Title: Equus caballus HSPA5 78 kDa glucose-regulated protein

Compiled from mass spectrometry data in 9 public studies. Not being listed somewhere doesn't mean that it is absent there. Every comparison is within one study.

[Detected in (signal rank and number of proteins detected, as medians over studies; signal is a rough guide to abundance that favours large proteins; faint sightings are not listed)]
- myofibroblasts; no. 9 of 3200 (1 study)
- dental pulp; no. 55 of 880 (1 study)
- right ventricle; no. 140 of 4600 (1 study)
- endometrium; no. 93 of 2000 (1 study)
- superficial digital flexor tendon; no. 150 of 4600 (1 study)
- common digital extensor tendon; no. 160 of 3800 (1 study)
- right atrium; no. 170 of 3900 (2 studies, 110 to 230)
- left ventricle; no. 180 of 3600 (2 studies, 120 to 230)
- deep digital flexor tendon; no. 190 of 3900 (1 study)
- articular cartilage; no. 190 of 3000 (1 study)
- left atrium; no. 220 of 3100 (3 studies, 130 to 250)

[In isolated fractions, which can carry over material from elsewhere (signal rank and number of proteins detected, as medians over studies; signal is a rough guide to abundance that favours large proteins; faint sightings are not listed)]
- myofibroblasts, culture medium; no. 40 of 610 (1 study)
- co-culture, culture medium; no. 61 of 600 (1 study)
- blood plasma, depleted of abundant proteins; no. 89 of 930 (1 study)
- endometrial mesenchymal stem cells, culture medium; no. 51 of 230 (1 study)